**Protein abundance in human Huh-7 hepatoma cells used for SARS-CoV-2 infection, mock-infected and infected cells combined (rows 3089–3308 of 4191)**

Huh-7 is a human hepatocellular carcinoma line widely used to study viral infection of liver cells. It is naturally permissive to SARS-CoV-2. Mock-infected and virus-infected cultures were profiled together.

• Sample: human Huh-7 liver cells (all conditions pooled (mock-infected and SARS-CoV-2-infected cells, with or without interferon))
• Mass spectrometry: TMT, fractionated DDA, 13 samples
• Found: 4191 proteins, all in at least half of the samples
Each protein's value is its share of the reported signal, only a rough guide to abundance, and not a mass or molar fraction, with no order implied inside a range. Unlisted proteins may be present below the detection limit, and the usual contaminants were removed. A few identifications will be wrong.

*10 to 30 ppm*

| gene | accession |
| --- | --- |
| ACSL4 | O60488 |
| ADGRE5 | P48960 |
| AKR1C2 | P52895 |
| ANAPC7 | Q9UJX3 |
| ANKRD17 | O75179 |
| ANKZF1 | Q9H8Y5 |
| AP3M1 | Q9Y2T2 |
| ARIH2 | O95376 |
| ARPC5L | Q9BPX5 |
| ASL | P04424 |
| ATE1 | O95260 |
| ATG4B | Q9Y4P1 |
| ATP6V1D | Q9Y5K8 |
| B4GALT1 | P15291 |
| BCAT1 | P54687 |
| BICD2 | Q8TD16 |
| BRD3 | Q15059 |
| C2orf49 | Q9BVC5 |
| C6orf132 | Q5T0Z8 |
| C8orf33 | Q9H7E9 |
| CAMSAP1 | Q5T5Y3 |
| CAP2 | P40123 |
| CARM1 | Q86X55 |
| CCNK | O75909 |
| CDC23 | Q9UJX2 |
| CDK5 | Q00535 |
| CDX2/CDX1/CDX4 | Q99626 |
| CERS5/CERS6 | Q8N5B7 |
| CHCHD6 | Q9BRQ6 |
| CHTOP | Q9Y3Y2 |
| CKAP2 | Q8WWK9 |
| CNOT4 | O95628 |
| CNPY3 | Q9BT09 |
| COPS3 | Q9UNS2 |
| CRELD1 | Q96HD1 |
| DBR1 | Q9UK59 |
| DCDC2 | Q9UHG0 |
| DCP1B | Q8IZD4 |
| DDA1 | Q9BW61 |
| DENND4C | Q5VZ89 |
| DERA | Q9Y315 |
| DHX38 | Q92620 |
| DHX8 | Q14562 |
| DLG3 | Q92796 |
| DNAAF5 | Q86Y56 |
| DNAJB2 | P25686 |
| DNAJC21 | Q5F1R6 |
| DNMBP | Q6XZF7 |
| DOCK9 | Q9BZ29 |
| DPY30 | Q9C005 |
| DYRK1A | Q13627 |
| EIF1AD | Q8N9N8 |
| EIF4G3 | O43432 |
| EXOC8 | Q8IYI6 |
| FAM111B | Q6SJ93 |
| FAM3B | P58499 |
| FANCI | Q9NVI1 |
| FARP1 | Q9Y4F1 |
| FBLN2 | P98095 |
| FHOD1 | Q9Y613 |
| FNBP4 | Q8N3X1 |
| FXN | Q16595 |
| GALNT6/GALNT3 | Q8NCL4 |
| GAN | Q9H2C0 |
| GATD1 | Q8NB37 |
| GCAT | O75600 |
| GCC1 | Q96CN9 |
| GET4 | Q7L5D6 |
| GINS4 | Q9BRT9 |
| GMEB2 | Q9UKD1 |
| GOPC | Q9HD26 |
| GPAA1 | O43292 |
| GPC6 | Q9Y625 |
| GPR107 | Q5VW38 |
| GRB10 | Q13322 |
| GTF2E1 | P29083 |
| GYS1 | P13807 |
| HK1 | P19367 |
| HLTF | Q14527 |
| HNMT | P50135 |
| HPF1 | Q9NWY4 |
| HRAS | P01112 |
| HSPA2 | P54652 |
| IFIH1 | Q9BYX4 |
| IMUP | Q9GZP8 |
| KHDRBS3 | O75525 |
| KLC2 | Q9H0B6 |
| KNOP1 | Q1ED39 |
| KTI12 | Q96EK9 |
| LGALSL | Q3ZCW2 |
| LMCD1 | Q9NZU5 |
| LSS | P48449 |
| MAP7D1 | Q3KQU3 |
| MAPK14 | Q16539 |
| MAPK8 | P45983 |
| MGAT1 | P26572 |
| MICALL1 | Q8N3F8 |
| MINPP1 | Q9UNW1 |
| MIPEP | Q99797 |
| MMS19 | Q96T76 |
| MORC2 | Q9Y6X9 |
| MRPL1 | Q9BYD6 |
| MRPL21 | Q7Z2W9 |
| MRPL43 | Q8N983 |
| MRPS33 | Q9Y291 |
| MSX2 | P35548 |
| MYL9 | P24844 |
| NAE1 | Q13564 |
| NCK2 | O43639 |
| NCOR1 | O75376 |
| NDRG1 | Q92597 |
| NDUFA11 | Q86Y39 |
| NDUFA13 | Q9P0J0 |
| NDUFB11 | Q9NX14 |
| NDUFC1 | O43677 |
| NECAP1 | Q8NC96 |
| NEDD4 | P46934 |
| NHERF2 | Q15599 |
| NHSL3 | Q9P206 |
| NIF3L1 | Q9GZT8 |
| NOL12 | Q9UGY1 |
| NOP10 | Q9NPE3 |
| NUDT15 | Q9NV35 |
| NUDT19 | A8MXV4 |
| OSBPL11 | Q9BXB4 |
| OSBPL2 | Q9H1P3 |
| PACS1 | Q6VY07 |
| PAIP1 | Q9H074 |
| PARP10 | Q53GL7 |
| PARP9 | Q8IXQ6 |
| PDLIM2 | Q96JY6 |
| PHF10 | Q8WUB8 |
| PHF14 | O94880 |
| PIGT | Q969N2 |
| PIP5K1A | Q99755 |
| PLA2G2A | P14555 |
| PLBD2 | Q8NHP8 |
| PLCB3 | Q01970 |
| PLCG1 | P19174 |
| PLD3 | Q8IV08 |
| PMVK | Q15126 |
| POGLUT3 | Q7Z4H8 |
| POGZ | Q7Z3K3 |
| POLR1F | Q3B726 |
| POLR2D | O15514 |
| POLR2G | P62487 |
| PPP1R10 | Q96QC0 |
| PPP1R13L | Q8WUF5 |
| PPP1R18 | Q6NYC8 |
| PRKAB2 | O43741 |
| PRMT3 | O60678 |
| PRORP | O15091 |
| PRSS8 | Q16651 |
| PSMG3 | Q9BT73 |
| PTBP2 | Q9UKA9 |
| PTTG1IP | P53801 |
| RAB5A | P20339 |
| RABGGTA | Q92696 |
| RABIF | P47224 |
| RAD23A | P54725 |
| RAMAC | Q9BTL3 |
| RCOR3 | Q9P2K3 |
| RETSAT | Q6NUM9 |
| RILP | Q96NA2 |
| RNASEH2C | Q8TDP1 |
| RNF113A | O15541 |
| RPIA | P49247 |
| RRP36 | Q96EU6 |
| RSL24D1 | Q9UHA3 |
| SAMD4B | Q5PRF9 |
| SDE2 | Q6IQ49 |
| SELENBP1 | Q13228 |
| SLBP | Q14493 |
| SLC16A1 | P53985 |
| SLC25A4 | P12235 |
| SLMAP | Q14BN4 |
| SMAP1 | Q8IYB5 |
| SP1 | P08047 |
| SPG11 | Q96JI7 |
| SPTY2D1 | Q68D10 |
| STRN4 | Q9NRL3 |
| STS | P08842 |
| STX18 | Q9P2W9 |
| SUGP1 | Q8IWZ8 |
| SUGP2 | Q8IX01 |
| SUPV3L1 | Q8IYB8 |
| SYNJ2BP | P57105 |
| TAX1BP1 | Q86VP1 |
| TBCC | Q15814 |
| TEX264 | Q9Y6I9 |
| TFB2M | Q9H5Q4 |
| THEM6 | Q8WUY1 |
| THG1L | Q9NWX6 |
| TIMELESS | Q9UNS1 |
| TMEM33 | P57088 |
| TOR1A | O14656 |
| TPRN | Q4KMQ1 |
| TRMT1 | Q9NXH9 |
| TRMT2A | Q8IZ69 |
| UAP1L1 | Q3KQV9 |
| UBE2E1 | P51965 |
| UBE2F | Q969M7 |
| UBE2R2/CDC34 | Q712K3 |
| UCK2 | Q9BZX2 |
| USP9X | Q93008 |
| UTP6 | Q9NYH9 |
| VIPAS39 | Q9H9C1 |
| VPS33B | Q9H267 |
| VPS45 | Q9NRW7 |
| VRK2 | Q86Y07 |
| WWC2 | Q6AWC2 |
| XAB2 | Q9HCS7 |
| YES1 | P07947 |
| ZMYM2 | Q9UBW7 |
| ZNF346 | Q9UL40 |
| ZNF428 | Q96B54 |
| ZNF593 | O00488 |
| ZNF709/ZNF823/ZNF20/… | Q8N972 |
| ZNFX1 | Q9P2E3 |
| ZNG1A | Q9BRT8 |